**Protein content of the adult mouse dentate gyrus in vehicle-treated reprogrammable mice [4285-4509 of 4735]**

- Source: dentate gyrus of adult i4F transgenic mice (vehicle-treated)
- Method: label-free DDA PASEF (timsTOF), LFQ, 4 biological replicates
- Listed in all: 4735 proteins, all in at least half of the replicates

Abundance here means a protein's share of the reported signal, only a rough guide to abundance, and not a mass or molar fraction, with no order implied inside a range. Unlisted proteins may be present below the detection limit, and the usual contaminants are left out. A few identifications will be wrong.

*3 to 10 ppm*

| gene name | protein name |
| --- | --- |
| Abca2 | ATP-binding cassette sub-family A member 2 |
| Abcb6 | ATP-binding cassette sub-family B member 6 |
| Acap3 | Arf-GAP with coiled-coil, ANK repeat and PH domain-containing protein |
| Actbl2 | Beta-actin-like protein 2 |
| Adcy8 | Adenylate cyclase type 8 |
| Afg1l | AFG1-like ATPase |
| Ahdc1 | Transcription factor Gibbin |
| Alkbh5 | RNA demethylase ALKBH5 |
| Ampd3 | AMP deaminase 3 |
| Arg2 | Arginase-2, mitochondrial |
| Arid1a | AT-rich interactive domain-containing protein 1A |
| Atox1 | Copper transport protein ATOX1 |
| Atpaf1 | ATP synthase mitochondrial F1 complex assembly factor 1 |
| Aup1 | Lipid droplet-regulating VLDL assembly factor AUP1 |
| Cacna1d | Voltage-dependent L-type calcium channel subunit alpha-1D |
| Cacna1h | Voltage-dependent T-type calcium channel subunit alpha-1H |
| Cacna1i | Voltage-dependent T-type calcium channel subunit alpha |
| Cast | Calpastatin |
| Cblb | E3 ubiquitin-protein ligase CBL-B |
| Ccdc186 | Coiled-coil domain-containing protein 186 |
| Ccdc93 | Coiled-coil domain-containing protein 93 |
| Cd2ap | CD2-associated protein |
| Cdk13 | Cyclin-dependent kinase 13 |
| Cert1 | Ceramide transfer protein |
| Chkb | Choline/ethanolamine kinase |
| Cisd3 | CDGSH iron-sulfur domain-containing protein 3, mitochondrial |
| Cit | Citron Rho-interacting kinase |
| Clic5/Clic6 | Chloride intracellular channel protein 5 |
| Clptm1l | Lipid scramblase CLPTM1L |
| Cnot7 | CCR4-NOT transcription complex subunit 7 |
| Cntnap5c | Contactin-associated protein like 5-3 |
| Cobll1 | Cordon-bleu protein-like 1 |
| Cog3 | Conserved oligomeric Golgi complex subunit 3 |
| Cog7 | Conserved oligomeric Golgi complex subunit 7 |
| Commd1 | COMM domain-containing protein 1 |
| Cptp | Ceramide-1-phosphate transfer protein |
| Crybb1 | Beta-crystallin B1 |
| Ctdsp1 | Carboxy-terminal domain RNA polymerase II polypeptide A small phosphatase 1 |
| Ctnnbl1 | Beta-catenin-like protein 1 |
| Custos | Protein CUSTOS |
| Cwc15 | Spliceosome-associated protein CWC15 homolog |
| Cyb5d2 | Neuferricin |
| Dact3 | Dapper homolog 3 |
| Dcaf6 | DDB1- and CUL4-associated factor 6 |
| Ddx50 | ATP-dependent RNA helicase DDX50 |
| Dhps | Deoxyhypusine synthase |
| Dhx57 | Putative ATP-dependent RNA helicase DHX57 |
| Dnajc10 | DnaJ homolog subfamily C member 10 |
| Dscaml1 | Cell adhesion molecule DSCAML1 |
| Dync2i2 | Cytoplasmic dynein 2 intermediate chain 2 |
| Eps8l1 | Epidermal growth factor receptor kinase substrate 8-like protein 1 |
| Ercc4 | DNA repair endonuclease XPF |
| Erlec1 | Endoplasmic reticulum lectin 1 |
| Exd2 | Exonuclease 3'-5' domain-containing protein 2 |
| Exoc3l4 | Exocyst complex component 3-like protein 4 |
| Faim2 | Protein lifeguard 2 |
| Fam219a | Protein FAM219A |
| Far1 | Fatty acyl-CoA reductase 1 |
| Fgf12 | Fibroblast growth factor 12 |
| Fhip1b | FHF complex subunit HOOK-interacting protein 1B |
| Fip1l1 | Pre-mRNA 3'-end-processing factor FIP1 |
| Fkrp | Ribitol 5-phosphate transferase FKRP |
| Foxk2 | Forkhead box protein K2 |
| Gab2 | GRB2-associated-binding protein 2 |
| Gabrd | Gamma-aminobutyric acid receptor subunit delta |
| Gap43 | Neuromodulin |
| Gbp2 | Guanylate-binding protein 2 |
| Gcc1 | GRIP and coiled-coil domain-containing protein 1 |
| Gemin2 | Gem-associated protein 2 |
| Gemin5 | Gem-associated protein 5 |
| Gfra2 | GDNF family receptor alpha-2 |
| Gng13 | Guanine nucleotide-binding protein G(I)/G(S)/G(O) subunit gamma-13 |
| Gnpda1 | Glucosamine-6-phosphate deaminase 1 |
| Golga2 | Golgin subfamily A member 2 |
| Gosr1 | Golgi SNAP receptor complex member 1 |
| Gpsm3 | G-protein-signaling modulator 3 |
| Gsdme | Gasdermin-E |
| Gss | Glutathione synthetase |
| Gtf2a1 | Transcription initiation factor IIA subunit 1 |
| Gucy1a1 | Guanylate cyclase soluble subunit alpha-1 |
| Habp4 | Intracellular hyaluronan-binding protein 4 |
| Hace1 | E3 ubiquitin-protein ligase HACE1 |
| Hapln3 | Hyaluronan and proteoglycan link protein 3 |
| Hecw1 | E3 ubiquitin-protein ligase HECW1 |
| Herc2 | E3 ubiquitin-protein ligase HERC2 |
| Ighg2c | Ig gamma-2A chain C region secreted form |
| Impdh1 | Inosine-5'-monophosphate dehydrogenase 1 |
| Islr | Immunoglobulin superfamily containing leucine-rich repeat protein |
| Itm2b | Integral membrane protein 2B |
| Jakmip3 | Janus kinase and microtubule-interacting protein 3 |
| Kcnn2 | Small conductance calcium-activated potassium channel protein 2 |
| Kdm1a | Lysine-specific histone demethylase 1A |
| Kif5a | Kinesin heavy chain isoform 5A |
| Ldhd | Probable D-lactate dehydrogenase, mitochondrial |
| Ldlr | Low-density lipoprotein receptor |
| Lipe | Hormone-sensitive lipase |
| Lsp1 | Lymphocyte-specific protein 1 |
| Ltn1 | E3 ubiquitin-protein ligase listerin |
| Lxn | Latexin |
| Map4k2 | Mitogen-activated protein kinase kinase kinase kinase 2 |
| Mapk14 | Mitogen-activated protein kinase 14 |
| Mcmbp | Mini-chromosome maintenance complex-binding protein |
| Mettl1 | tRNA (guanine-N(7)-)-methyltransferase |
| Mettl26 | Methyltransferase-like 26 |
| Mex3c | RNA-binding E3 ubiquitin-protein ligase MEX3C |
| Mib1 | E3 ubiquitin-protein ligase MIB1 |
| Miga1 | Mitoguardin 1 |
| Mrpl27 | Large ribosomal subunit protein bL27m |
| Mrtfa | Myocardin-related transcription factor A |
| Mt3 | Metallothionein-3 |
| Mtmr6 | Phosphatidylinositol-3,5-bisphosphate 3-phosphatase MTMR6 |
| Mvd | Diphosphomevalonate decarboxylase |
| Myl4 | Myosin light chain 4 |
| N4bp1 | NEDD4-binding protein 1 |
| Naa38 | N-alpha-acetyltransferase 38, NatC auxiliary subunit |
| Naaa | N-acylethanolamine-hydrolyzing acid amidase |
| Nacad | NAC-alpha domain-containing protein 1 |
| Nars2 | Asparaginyl-tRNA synthetase |
| Nasp | Nuclear autoantigenic sperm protein |
| Ncbp1 | Nuclear cap-binding protein subunit 1 |
| Neto1 | Neuropilin and tolloid-like protein 1 |
| Nifk | MKI67 FHA domain-interacting nucleolar phosphoprotein |
| Nit2 | Omega-amidase NIT2 |
| Nos1ap | Carboxyl-terminal PDZ ligand of neuronal nitric oxide synthase protein |
| Nova1 | RNA-binding protein Nova-1 |
| Npr2 | Atrial natriuretic peptide receptor 2 |
| Nprl2 | GATOR1 complex protein NPRL2 |
| Nprl3 | GATOR1 complex protein NPRL3 |
| Nup107 | Nuclear pore complex protein Nup107 |
| Ogfr | Opioid growth factor receptor |
| Olfm2 | Noelin-2 |
| Ophn1 | Oligophrenin-1 |
| Ostf1 | Osteoclast-stimulating factor 1 |
| P2ry12 | P2Y purinoceptor 12 |
| Pafah1b3 | Platelet-activating factor acetylhydrolase IB subunit alpha1 |
| Pcdhga6 | Protocadherin gamma A6 |
| Pcdhgb1 | Protocadherin gamma B1 |
| Pcnx3 | Pecanex-like protein 3 |
| Pcyox1l | Prenylcysteine oxidase 1-like |
| Peak1 | Inactive tyrosine-protein kinase PEAK1 |
| Peli1 | E3 ubiquitin-protein ligase pellino homolog 1 |
| Pelp1 | Proline-, glutamic acid- and leucine-rich protein 1 |
| Pex6 | Peroxisomal ATPase PEX6 |
| Pgm2 | Phosphopentomutase |
| Phkb | Phosphorylase b kinase regulatory subunit beta |
| Phldb1 | Pleckstrin homology-like domain family B member 1 |
| Pltp | Phospholipid transfer protein |
| Pom121 | Nuclear envelope pore membrane protein POM 121 |
| Ppp1r10 | Serine/threonine-protein phosphatase 1 regulatory subunit 10 |
| Ppp1r8 | Nuclear inhibitor of protein phosphatase 1 |
| Ppp2r5a | Serine/threonine-protein phosphatase 2A 56 kDa regulatory subunit alpha isoform |
| Prkag1 | 5'-AMP-activated protein kinase subunit gamma-1 |
| Q9CYS6 | Uncharacterized protein C2orf72 homolog |
| Q9D9H8 | Mitochondrial protein C2orf69 homolog |
| Qtrt2 | Queuine tRNA-ribosyltransferase accessory subunit 2 |
| Rac2 | Ras-related C3 botulinum toxin substrate 2 |
| Rapgef1 | CRK SH3-binding GNRP |
| Rbbp5 | Retinoblastoma-binding protein 5 |
| Rbbp9 | Serine hydrolase RBBP9 |
| Rbm22 | Pre-mRNA-splicing factor RBM22 |
| Rbsn | Rabenosyn-5 |
| Rc3h2 | Roquin-2 |
| Reep6 | Receptor expression-enhancing protein 6 |
| Rictor | Rapamycin-insensitive companion of mTOR |
| Rimoc1 | RAB7A-interacting MON1-CCZ1 complex subunit 1 |
| Rit2 | GTP-binding protein Rit2 |
| Rnf157 | E3 ubiquitin ligase Rnf157 |
| Rnf34 | E3 ubiquitin-protein ligase RNF34 |
| Rp1l1 | Retinitis pigmentosa 1-like 1 protein |
| Rpa3 | Replication protein A 14 kDa subunit |
| Rpl15 | Large ribosomal subunit protein eL15 |
| Rpl27 | Large ribosomal subunit protein eL27 |
| Rpl35 | Large ribosomal subunit protein uL29 |
| Rtkn | Rhotekin |
| Sdsl | Serine dehydratase-like |
| Sec24a | Protein transport protein Sec24A |
| Serpinb9 | Leukocyte elastase inhibitor |
| Sf3b6 | Splicing factor 3B subunit 6 |
| Slc22a17 | Solute carrier family 22 member 17 |
| Slc25a19 | Mitochondrial thiamine pyrophosphate carrier |
| Smg6 | Telomerase-binding protein EST1A |
| Smpd2 | Sphingomyelin phosphodiesterase 2 |
| Smug1 | Single-strand selective monofunctional uracil DNA glycosylase |
| Snrpc | U1 small nuclear ribonucleoprotein C |
| Sod3 | Extracellular superoxide dismutase [Cu-Zn] |
| Sparcl1 | SPARC-like protein 1 |
| Spire1 | Protein spire homolog 1 |
| Spryd3 | SPRY domain containing 3 |
| Srp68 | Signal recognition particle subunit SRP68 |
| Stard10 | START domain-containing protein 10 |
| Stk38l | Serine/threonine-protein kinase 38-like |
| Stx17 | Syntaxin-17 |
| Supt6h | Transcription elongation factor SPT6 |
| Sv2c | Synaptic vesicle glycoprotein 2C |
| Tbc1d4 | TBC1 domain family member 4 |
| Tbl1xr1 | F-box-like/WD repeat-containing protein TBL1XR1 |
| Tenm4 | Teneurin-4 |
| Tesk1 | Dual specificity testis-specific protein kinase 1 |
| Tial1 | Nucleolysin TIAR |
| Tlnrd1 | Talin rod domain-containing protein 1 |
| Tmcc1 | Transmembrane and coiled-coil domains protein 1 |
| Tmem214 | Transmembrane protein 214 |
| Top1 | DNA topoisomerase 1 |
| Tpbg | Trophoblast glycoprotein |
| Tprg1l | Tumor protein p63-regulated gene 1-like protein |
| Traf7 | E3 ubiquitin-protein ligase TRAF7 |
| Tsr1 | Pre-rRNA-processing protein TSR1 homolog |
| Ttc3 | E3 ubiquitin-protein ligase TTC3 |
| Ttpal | Alpha-tocopherol transfer protein-like |
| Txndc17 | Thioredoxin domain-containing protein 17 |
| Tyro3 | Tyrosine-protein kinase receptor TYRO3 |
| Ubac1 | Ubiquitin-associated domain-containing protein 1 |
| Ube2l3 | Ubiquitin-conjugating enzyme E2 L3 |
| Ubr5 | E3 ubiquitin-protein ligase UBR5 |
| Ubxn7 | UBX domain-containing protein 7 |
| Ulk2 | Serine/threonine-protein kinase ULK2 |
| Unc79 | Protein unc-79 homolog |
| Unc80 | Protein unc-80 homolog |
| Uxs1 | UDP-glucuronic acid decarboxylase 1 |
| Wdr6 | tRNA (34-2'-O)-methyltransferase regulator WDR6 |
| Ydjc | Carbohydrate deacetylase |
| Zc3h15 | Zinc finger CCCH domain-containing protein 15 |
| Znf148 | Zinc finger protein 148 |
| Znf365 | Protein ZNF365 |
| Znf830 | Zinc finger protein 830 |